== Mus musculus Transcription termination factor 2 (Ttf2) ==

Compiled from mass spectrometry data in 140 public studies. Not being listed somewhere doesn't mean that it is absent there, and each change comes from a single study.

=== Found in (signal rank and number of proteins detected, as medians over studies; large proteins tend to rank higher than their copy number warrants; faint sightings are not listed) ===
* Hoxb8 progenitor cells  rank 690 of 4800 (1 study)
* B cells  rank 960 of 7500 (1 study)
* ML-1 cells  rank 1000 of 7000 (1 study)
* Hoxb8-derived macrophages  rank 1000 of 4300 (1 study)
* E0771 cells  rank 1600 of 6000 (1 study)
* B16-F10 cells  rank 1800 of 7400 (1 study)
* Th17 cells  rank 1700 of 6000 (1 study)
* reticulocytes  rank 1200 of 2500 (1 study)
* immortalized macrophages  rank 1700 of 4900 (1 study)
* Th2 cells  rank 2100 of 7200 (2 studies, 2100 to 2200)
* blood progenitor cells  rank 2300 of 8300 (1 study)
* bone marrow-derived macrophages  rank 2200 of 7800 (3 studies, 1800 to 4700)
* lymph node T cells  rank 2200 of 7000 (1 study)
* NIH-3T3 cells  rank 2300 of 6200 (2 studies, 1400 to 3200)
* neural stem cells  rank 2300 of 6000 (2 studies, 1300 to 3300)
* CGR8 cells  rank 2300 of 6000 (1 study)
* N9 microglia  rank 2400 of 6300 (1 study)
* embryo  rank 2300 of 5700 (1 study)
* spermatogonia  rank 2400 of 5900 (2 studies, 2100 to 2700)
* embryonic stem cells  rank 2300 of 5100 (22 studies, middle half 1900 to 2900)
* somites  rank 2800 of 7500 (1 study)
* pluripotent stem cells  rank 2700 of 7000 (1 study)
* anterior presomitic mesoderm  rank 2900 of 7500 (1 study)
* NSC-34 cells  rank 2700 of 6300 (1 study)
* head  rank 2600 of 5800 (1 study)
* posterior presomitic mesoderm  rank 3000 of 7400 (1 study)
* retinal progenitor cells  rank 2400 of 4700 (1 study)
* CD8+ T cells  rank 2900 of 6800 (8 studies, middle half 2300 to 3900)
* BV-2 cells  rank 2900 of 6200 (3 studies, 2800 to 3700)
* spermatocytes  rank 3100 of 7000 (1 study)
* Neuro-2a cells  rank 3200 of 7200 (2 studies, 3100 to 3300)
* activated CD4+ T cells  rank 2600 of 4800 (1 study)
* gastruloids  rank 2700 of 5000 (1 study)
* activated B cells  rank 3400 of 7800 (2 studies, 2600 to 4100)
* BMA3.1A7 cells  rank 2900 of 5500 (1 study)
* T cells  rank 3300 of 6800 (2 studies, 3100 to 3500)
* cytotoxic T cells  rank 3300 of 6600 (5 studies, 2600 to 3900)
* mast cells  rank 3300 of 6600 (1 study)
* J774A.1 cells  rank 3200 of 5900 (1 study)
* embryonic fibroblasts  rank 3500 of 6800 (11 studies, middle half 2600 to 4300)
* kidney  rank 3400 of 6700 (3 studies, 3100 to 4900)
* embryo head  rank 3600 of 7400 (1 study)
* activated splenocytes  rank 3000 of 5000 (1 study)
* MH22a cells  rank 3400 of 6300 (1 study)
* retina  rank 3600 of 7300 (1 study)
* preCFU-E bone marrow progenitors  rank 2800 of 4400 (1 study)
* bone marrow inflammatory monocytes  rank 3500 of 6700 (1 study)
* RAW264.7 cells  rank 3400 of 6200 (1 study)
* cortical astrocytes  rank 3500 of 6500 (1 study)
* immortalized bone marrow-derived macrophages  rank 3300 of 5700 (2 studies, 3100 to 3500)
* IMG microglial cells  rank 3800 of 7700 (2 studies, 3600 to 4100)
* mini-oocytes  rank 3400 of 6000 (1 study)
* preosteoclasts  rank 3300 of 5600 (1 study)
* bone marrow monocytes  rank 2900 of 4200 (1 study)
* mIMCD-3 cells  rank 3100 of 4700 (1 study)
* CD4+ T cells  rank 3800 of 7100 (5 studies, 3800 to 4500)
* lung adenocarcinoma cells  rank 3400 of 5500 (1 study)
* MutuDC cells  rank 3700 of 6400 (1 study)
* muscle stem cells  rank 3900 of 6900 (1 study)
* Ba/F3 cells  rank 3400 of 5300 (2 studies, 3000 to 3900)
* AML cells  rank 3600 of 5600 (1 study)
* LM3 cells  rank 3800 of 5800 (1 study)
* colon epithelial cells  rank 4000 of 6200 (2 studies, 3300 to 4700)
* LLC cells  rank 3800 of 5500 (1 study)
* round spermatids  rank 4400 of 7000 (1 study)
* lung fibroblasts  rank 4500 of 7100 (1 study)
* tenocytes  rank 4300 of 6200 (1 study)
* MIN6 cells  rank 4900 of 8300 (1 study)
* thymus  rank 4900 of 7900 (2 studies, 4300 to 5400)
* spleen  rank 5300 of 8800 (2 studies, 4800 to 5700)
* liver  rank 5500 of 9200 (2 studies, 5100 to 5900)
* kidney glomerulus  rank 5600 of 8800 (1 study)
* hepatoma cells  rank 5600 of 8600 (1 study)
* glomeruli  rank 6500 of 9700 (1 study)
* brain  rank 7300 of 11000 (1 study)

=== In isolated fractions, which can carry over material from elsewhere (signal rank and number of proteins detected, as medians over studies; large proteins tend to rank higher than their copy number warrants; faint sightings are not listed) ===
* embryonic stem cells, nuclear extract  rank 810 of 3200 (2 studies, 720 to 900)

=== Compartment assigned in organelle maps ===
* nucleus  liver

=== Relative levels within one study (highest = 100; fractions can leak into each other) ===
* BV-2 cells 100, cultured microglia 16, microglia 3
* kidney 100, liver 63, brain 36
* fractions of neural stem cells: nucleus 100, whole 50, cytosol 23

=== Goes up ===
* primary B cells from mouse lymph nodes, activated in culture; LPS + IL-4 stimulation vs naive: 8.4× (n=3)
* CD19+ B cells sorted from lymph nodes of adult C57BL/6 mice; LPS and IL-4 (24 h) vs naive: 4.7× (n=3)
* B cells purified from lymph nodes of adult C57BL/6 mice; anti-CD40 (40 h) vs naive: 3.4× (n=3)
* B cells purified from lymph nodes of adult C57BL/6 mice; anti-CD40 + IL-4 (40 h) vs naive: 8.6× (n=3)
* B cells purified from lymph nodes of adult C57BL/6 mice; anti-IgM (40 h) vs naive: 9.5× (n=3)
* B cells purified from lymph nodes of adult C57BL/6 mice; anti-IgM + anti-CD40 (40 h) vs naive: 13× (n=3); this study has 2 more such comparisons
* CD8+ T cells from wild-type mice; CD3/CD28 stimulation for 48 h vs not stimulated, Foxk1 knockout: 4× (n=4)
* immortalized mouse embryonic fibroblasts; Clpp knockout vs control, both with non-targeting siRNA: 1.6× (n=3)
* epiblast-like cells differentiated for 48 h from mouse J1 embryonic stem cells vs naive mouse J1 embryonic stem cells cultured in 2i/LIF; epiblast-like cells (48 h differentiation) vs naive embryonic stem cells, both wild type: 1.6× (n=3)
* intestinal epithelial cells isolated from the colon of mice; wild-type Citrobacter rodentium infection vs uninfected: 2× (n=2)
* liver of mice; high-fat diet vs normal chow diet: 1.6× (n=8)
* CD11b-positive microglia isolated from cerebrum of mice; APP NL-G-F knock-in vs wild type, 6 months old: 1.6× (n=3)
* oocyte-like cells (mini-oocytes) induced in culture from mouse embryonic stem cells vs fully grown oocytes collected from ovaries of mice; 4F mini-oocytes (day 21) vs in vivo fully grown oocytes: 2.8× (n=3)
* sorted blood reticulocytes of mice; Maea conditional knockout (Vav1-Cre) vs wild type: 1.4× (n=2)

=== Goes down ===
* primary B cells from mouse lymph nodes, activated in culture; rapamycin vs no rapamycin, both with anti-IgM + anti-CD40 + IL-4: 3.3× (n=3)
* primary B cells from mouse lymph nodes; MYCi361 vs untreated, both activated: 2× (n=3)
* mouse Ba/F3 cells expressing FLT3-ITD with the insertion in the juxtamembrane domain; quizartinib (24 h) vs untreated: 1.7× (n=4)
* mouse Ba/F3 cells expressing FLT3-ITD with the insertion in the tyrosine kinase domain; quizartinib (24 h) vs untreated: 1.6× (n=4)
* subcellular fractions of mouse Ba/F3 cells expressing FLT3-ITD in the juxtamembrane domain; midostaurin (100 nM, 24 h) vs untreated: 1.7× (n=3)
* mouse embryonic fibroblasts and early iPSC colonies during reprogramming with Yamanaka factors; CYLD-deficient vs wild-type, day 3 of reprogramming: 1.6× (n=3)
* immortalized mouse embryonic fibroblasts; Lonp1 siRNA knockdown vs non-targeting siRNA, both in Clpp knockout cells: 1.6× (n=3)
* J774.2 mouse macrophage cells; Mycobacterium tuberculosis infection (MOI 5, 24 h) vs uninfected: 2.1× (n=3)
* mouse oocytes and preimplantation embryos; late 1-cell embryo vs MII oocyte: quantified only in MII oocyte (n=3)
* MutuDC dendritic cell line from mouse; CpG vs mock: 2× (n=3)
* sorted male germ cells from mouse testis; round spermatids vs late diplotene spermatocytes: 1.8× (n=3)
* spleen of C57BL/6J mice; 4 weeks vs 1 week of age: 1.7× (n=10)

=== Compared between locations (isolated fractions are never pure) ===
* Mus musculus; kidney vs brain: 2.7× higher (n=2)
* mouse neural stem cells; nucleus vs whole cell input: 2× higher (n=4)
* mouse neural stem cells; nucleus vs cytosol: 4× higher (n=4)

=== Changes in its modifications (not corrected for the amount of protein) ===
* S119 phosphorylation (Q5NC05): 3T3-L1 adipocytes differentiated in culture from fibroblasts; BCNU and auranofin (2 h) vs untreated, both stimulated with insulin: 2× lower (n=4)
* S119 phosphorylation (Q5NC05): mouse Ba/F3 pro-B cells expressing JAK2; EPO vs untreated, wild-type JAK2: 1.6× lower (n=4)
* S119 phosphorylation (Q5NC05): mouse Ba/F3 pro-B cells expressing JAK2; ruxolitinib and EPO vs EPO alone, wild-type JAK2: 1.7× higher (n=4)
* S119 phosphorylation (Q5NC05): liver of mice; long-acting glucagon analogue vs vehicle, chow diet: 1.6× lower (n=4)